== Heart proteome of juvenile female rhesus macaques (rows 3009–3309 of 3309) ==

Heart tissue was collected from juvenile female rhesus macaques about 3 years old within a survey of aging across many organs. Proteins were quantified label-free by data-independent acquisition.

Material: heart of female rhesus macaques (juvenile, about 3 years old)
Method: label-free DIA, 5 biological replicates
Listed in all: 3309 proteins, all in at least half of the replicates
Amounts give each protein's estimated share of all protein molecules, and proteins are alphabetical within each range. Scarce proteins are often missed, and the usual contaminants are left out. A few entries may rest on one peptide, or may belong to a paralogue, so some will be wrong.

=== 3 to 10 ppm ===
A0A1D5QBJ8
A0A1D5R3P8
ATP-binding cassette sub-family B member 6 (ATG9A)
Selenoprotein O (EGK_03188)
U5 small nuclear ribonucleoprotein 200 kDa helicase (EGK_05571)
Laforin (EPM2A)
F6V332
F7GME2
protein-ribulosamine 3-kinase (FN3KRP)
Octanoyl-[acyl-carrier-protein]:protein N-octanoyltransferase LIPT2, mitochondrial (LIPT2)
Ly-6/neurotoxin-like protein 1 (LYNX1)
Mitochondrial poly(A) polymerase (MTPAP)
Nectin cell adhesion molecule 2 (NECTIN2)
2'-5' oligoadenylate synthase (OAS2)

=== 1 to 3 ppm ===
Immunglobulin light chain variable region (A0A0H4LDP9)
Immunglobulin light chain variable region (A0A0H4LVG0)
A0A1D5Q3M7
A0A1D5Q4L1
A0A1D5Q6R0
A0A1D5Q7F3
A0A1D5Q9Q0
A0A1D5QBN3
A0A1D5QC93
A0A1D5QEY6
A0A1D5QGJ6
A0A1D5QIF1
A0A1D5QJJ6
A0A1D5QJZ0
A0A1D5QL93
A0A1D5QLR2
A0A1D5QNU0
A0A1D5QQI2
A0A1D5QR76
A0A1D5QRK1
A0A1D5QS13
A0A1D5QUH2
A0A1D5QV37
A0A1D5QVC7
A0A1D5QWJ0
A0A1D5QXI9
A0A1D5QYT5
A0A1D5R120
A0A1D5R4I9
A0A1D5R698
A0A1D5R6B2
A0A1D5R7C9
A0A1D5R7H0
A0A1D5REF1
A0A1D5RG16
A0A1D5RGN4
Acyl-CoA dehydrogenase family member 10 isoform b (ACAD10)
ATP-citrate synthase (ACLY)
long-chain-fatty-acid--CoA ligase (ACSL4)
Actin-like protein 6A (ACTL6A)
Adenosine deaminase (ADA)
ArfGAP with GTPase domain, ankyrin repeat and PH domain 3 (AGAP3)
Aldehyde dehydrogenase family 16 member A1 (ALDH16A1)
AP-3 complex subunit mu-1 (AP3M1)
ADP-ribosylation factor 6 (ARF6)
Rho GTPase-activating protein 18 (ARHGAP18)
Rho guanine nucleotide exchange factor 10 (ARHGEF10)
Beta-arrestin-1 (ARRB1)
Arylsulfatase B (ARSB)
Isoaspartyl peptidase/L-asparaginase (ASRGL1)
Atlastin GTPase 3 (ATL3)
V-type proton ATPase subunit D (ATP6V1D)
Ataxin-10 (ATXN10)
BCL2 associated agonist of cell death (BAD)
Bridging integrator 1 (BIN1)
Protein BRICK1 (BRK1)
Transmembrane protein 263 (C12orf23)
Complement C1q B chain (C1QB)
Complement component 4 binding protein beta (C4BPB)
Peripheral plasma membrane protein CASK (CASK)
PAT complex subunit CCDC47 (CCDC47)
Monocyte differentiation antigen CD14 (CD14)
Scavenger receptor cysteine-rich type 1 protein M130 (CD163)
Tetraspanin (CD82)
Complement factor H-like protein (CFH-L)
Cytosolic iron-sulfur assembly component 2B (CIAO2B)
Collagen alpha-1(XXVIII) chain (COL28A1)
Collagen type V alpha 3 chain (COL5A3)
COMM domain containing 9 (COMMD9)
Coronin (CORO7)
Carboxypeptidase N subunit 2 (CPN2)
Cleavage and polyadenylation specificity factor subunit 6 (CPSF6)
Carnitine O-palmitoyltransferase 1, liver isoform (CPT1A)
Cathepsin F (CTSF)
DAB adaptor protein 2 (DAB2)
Deoxyribose-phosphate aldolase (DERA)
ATP-dependent RNA helicase DHX29 (DHX29)
Dedicator of cytokinesis 9 (DOCK9)
Dynein light intermediate chain (DYNC1LI2)
EEF1A lysine methyltransferase 1 (EEF1AKMT1)
116 kDa U5 small nuclear ribonucleoprotein component (EFTUD2)
Ig-like domain-containing protein (EGK_02846)
Thioredoxin reductase 1, cytoplasmic (EGK_04130)
Glypican-1 (EGK_04975)
RRM domain-containing protein (EGK_06290)
Kinesin-like protein KIF1C (EGK_08067)
Myosin heavy chain 1 (EGK_08197)
Zinc phosphodiesterase ELAC protein 2 (EGK_08216)
Isochorismatase-like domain-containing protein (EGK_11079)
Synaptic vesicle membrane protein VAT-1-like protein-like protein (EGK_13027)
Ribosyldihydronicotinamide dehydrogenase [quinone] (EGK_14419)
Anaphylatoxin-like domain-containing protein (EGK_14743)
Papilin (EGK_18355)
Serine/threonine-protein kinase MRCK beta (EGK_18572)
Uridine diphosphate glucose pyrophosphatase NUDT14 (EGK_18609)
Armadillo repeat-containing protein 1 (EGK_18995)
Peptide-methionine (R)-S-oxide reductase (EGK_19519)
Eukaryotic translation initiation factor 2D (EIF2D)
Endoplasmic reticulum membrane protein complex subunit 7 (EMC7)
Bis(5'-adenosyl)-triphosphatase ENPP4 (ENPP4)
E1A-binding protein p400 (EP400)
Endoplasmic reticulum lectin (ERLEC1)
Endoplasmic reticulum oxidoreductase 1 beta (ERO1B)
F6RE77
F6REZ4
F6RJP2
F6TKU8
F6UW16
F6YEV3
Ku domain-containing protein (F6YRS3)
F7BXC4
F7DQQ2
F7EEB8
F7EZU7
F7GKC7
F7GVL1
F7H5T4
F7H9G5
F7HI13
F7HIR8
F7HUG4
FAS-associated factor 2 (FAF2)
FERM, ARHGEF and pleckstrin domain-containing protein 1 (FARP1)
Fibrillarin (FBL)
F-box/LRR-repeat protein 2 (FBXL20)
Focadhesin (FOCAD)
FRY microtubule binding protein (FRY)
GRB2 associated binding protein 1 (GAB1)
GTPase-activating protein and VPS9 domain-containing protein 1 (GAPVD1)
Growth arrest-specific protein 6 (GAS6)
Glutamate--cysteine ligase (GCLC)
Glutamate--cysteine ligase regulatory subunit (GCLM)
GIT ArfGAP 2 (GIT2)
GDP-mannose 4,6 dehydratase (GMDS)
Golgin A4 (GOLGA4)
Glycerophosphocholine phosphodiesterase GPCPD1 (GPCPD1)
Guanylate cyclase soluble subunit alpha-2 (GUCY1A2)
Hexose-6-phosphate dehydrogenase/glucose 1-dehydrogenase (H6PD)
Haloacid dehalogenase-like hydrolase domain-containing protein 3 (HDHD3)
HECT domain E3 ubiquitin protein ligase 3 (HECTD3)
Hepatocyte growth factor activator serine protease (HGFAC)
Hsp70-binding protein 1 (HSPBP1)
17S U2 SnRNP complex component HTATSF1 (HTATSF1)
Insulin-like growth factor-binding protein 6 (IGFBP6)
Interleukin-1 receptor accessory protein (IL1RAP)
Integrin alpha-IIb (ITGA2B)
Integrin alpha-5 (ITGA5)
Kalirin (KALRN)
KN motif and ankyrin repeat domains 1 (KANK1)
Long-chain specific acyl-CoA dehydrogenase, mitochondrial (KANSL1L)
Keratin, type II cytoskeletal 8 (KRT8)
Neural cell adhesion molecule L1 (L1CAM)
Lymphocyte cytosolic protein 1 (LCP1)
Uncharacterized protein (LOC721200)
MAGE family member D2 (MAGED2)
MHC class I protein (Mamu-F)
Microtubule-associated protein 1S (MAP1S)
Mediator of RNA polymerase II transcription subunit 30 (MED30)
Mitochondria localized glutamic acid rich protein (MGARP)
Metadherin (MTDH)
N-alpha-acetyltransferase 25, NatB auxiliary subunit (NAA25)
NBAS subunit of NRZ tethering complex (NBAS)
Cytoplasmic protein (NCK2)
NPC intracellular cholesterol transporter 1 (NPC1)
Nuclear receptor-binding protein (NRBP1)
N-terminal Xaa-Pro-Lys N-methyltransferase 1 (NTMT1)
NAD-capped RNA hydrolase NUDT12 (NUDT12)
ADP-sugar pyrophosphatase (NUDT5)
Nucleoporin 43 (NUP43)
Ornithine aminotransferase (OAT)
UDP-N-acetylglucosamine--peptide N-acetylglucosaminyltransferase 110 kDa subunit (OGT)
Osteoclast-stimulating factor 1 (OSTF1)
ubiquitinyl hydrolase 1 (OTUD6B)
Polyadenylate-binding protein 5 (PABPC5)
Platelet-activating factor acetylhydrolase IB subunit alpha2 (PAFAH1B2)
Phosphorylase b kinase regulatory subunit (PHKA2)
Phosphatidylinositol 4-kinase alpha (PI4KA)
GPI-anchor transamidase (PIGK)
Phosphatidylinositol 3-kinase regulatory subunit alpha isoform 2 (PIK3R1)
Membrane-associated phosphatidylinositol transfer protein 1 isoform a (PITPNM1)
cAMP-dependent protein kinase inhibitor (PKIA)
Plakophilin 4 (PKP4)
GDP-fucose protein O-fucosyltransferase 2 (POFUT2)
Periostin (POSTN)
Protein phosphatase 1 regulatory subunit (PPP1R3D)
U4/U6 small nuclear ribonucleoprotein Prp31 (PRPF31)
Pre-mRNA-processing-splicing factor 8 (PRPF8)
Phosphatidylserine synthase (PTDSS1)
Rab GTPase-binding effector protein 1 (RABEP1)
Geranylgeranyl transferase type II subunit beta (RABGGTB)
RAS protein activator like 2 (RASAL2)
RNA binding motif protein 10 (RBM10)
RNA-binding protein 15 (RBM15)
RCSD domain containing 1 (RCSD1)
NADP-retinol dehydrogenase (RDH11)
E3 ubiquitin-protein ligase RNF14 (RNF14)
Regulation of nuclear pre-mRNA domain-containing protein (RPRD1B)
GTP-binding protein RAD (RRAD)
Protein S100-A13 (S100A13)
Secretory carrier-associated membrane protein (SCAMP1)
SEC23-interacting protein (SEC23IP)
Protein transport protein Sec61 subunit gamma (SEC61G)
Translocation protein SEC63 homolog (SEC63)
Nucleoporin SEH1 (SEH1L)
Serine incorporator 1 (SERINC1)
protein-histidine N-methyltransferase (SETD3)
Superkiller complex protein 2 (SKIC2)
Superkiller complex protein 8 (SKIC8)
Tricarboxylate transport protein, mitochondrial (SLC25A1)
Arachidonate--CoA ligase (SLC27A4)
Succinate dehydrogenase complex assembly factor 4 (SMAP1)
Sphingomyelin phosphodiesterase (SMPD1)
Alpha-synuclein (SNCA)
Small nuclear ribonucleoprotein polypeptide A' (SNRPA1)
Sorting nexin 18 (SNX18)
Spectrin alpha chain, non-erythrocytic 1 (SPTAN1)
StAR related lipid transfer domain containing 10 (STARD10)
Serine/threonine-protein kinase 24 (STK24)
Striatin-3 (STRN3)
Striatin-4 (STRN4)
Serine/threonine/tyrosine interacting like 1 (STYXL1)
TBC1 domain family member 10B (TBC1D10B)
Transcription elongation factor (TCEA1)
Transcription elongation regulator 1 (TCERG1)
Thy-1 membrane glycoprotein (THY1)
Transmembrane protein 33 (TMEM33)
Tropomodulin 2 (TMOD2)
Protein disulfide-isomerase TMX3 (TMX3)
Serine/threonine-protein kinase TNNI3K (TNNI3K)
Trafficking kinesin protein 1 (TRAK1)
Trafficking protein particle complex subunit 11 (TRAPPC11)
E3 ubiquitin/ISG15 ligase TRIM25 (TRIM25)
E3 ubiquitin-protein ligase (TRIP12)
tRNA (guanine(26)-N(2))-dimethyltransferase (TRMT1)
Tetratricopeptide repeat protein 7B (TTC7B)
Tubulin tyrosine ligase like 12 (TTLL12)
Tubulin beta chain (TUBB4A)
Uveal autoantigen with coiled-coil domains and ankyrin repeats (UACA)
UBA domain containing 1 (UBAC1)
E3 ubiquitin-protein ligase (UBR3)
Ubiquitin carboxyl-terminal hydrolase (UCHL3)
UEV and lactate/malate dehyrogenase domains (UEVLD)
Uroporphyrinogen decarboxylase (UROD)
Ubiquitin carboxyl-terminal hydrolase 24 (USP24)
Ubiquitin carboxyl-terminal hydrolase 28 (USP28)
Vesicle-associated membrane protein 7 (VAMP7)
VPS26, retromer complex component B (VPS26B)
Serine/threonine-protein kinase VRK1 (VRK1)
non-specific serine/threonine protein kinase (WNK2)
Exportin-5 (XPO5)
Zinc finger CCCH domain-containing protein 15 (ZC3H15)
Centromere/kinetochore protein zw10 homolog (ZW10)

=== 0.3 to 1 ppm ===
A0A1D5R6C2
A0A1D5RFW5
Ferroptosis suppressor protein 1 (AIFM2)
Ataxin 2 like (ATXN2L)
Lys-63-specific deubiquitinase (BRCC3)
Carbamoyl-phosphate synthetase 2, aspartate transcarbamylase, and dihydroorotase (CAD)
Coatomer subunit gamma (COPG2)
Cytochrome P450 family 20 subfamily A member 1 (CYP20A1)
PBX homeobox interacting protein 1 (EGK_01364)
Threonine synthase-like 2 (EGK_05544)
Retinoic acid receptor responder protein 2 (EGK_14326)
F6QKR4
F7A1C7
F7AHN7
F7ERK5
F7FF32
F-box only protein 4 (FBXO4)
Heteroous nuclear ribonucleoprotein L like (HNRNPLL)
Huntingtin (HTT)
Inositol polyphosphate-1-phosphatase (INPP1)
Leptin receptor gene-related protein (LEPROT)
LIM and senescent cell antigen-like-containing domain protein (LIMS2)
U6 snRNA-associated Sm-like protein LSm4 (LSM4)
MHC class II protein (Mamu-DPA1)
Nucleoporin 210 (NUP210)
Serine/threonine-protein kinase N1 (PKN1)
Peroxidasin (PXDN)
Regulator of MON1-CCZ1 complex (RMC1)
Secernin-2 (SCRN2)
Alpha-1-antitrypsin (SERPINA7)
Small G protein signaling modulator 2 (SGSM2)
Signal induced proliferation associated 1 like 2 (SIPA1L2)
TBC1 domain family member 24 (TBC1D24)
Transmembrane protein 47 (TMEM47)
Zinc finger protein 22 (ZNF22)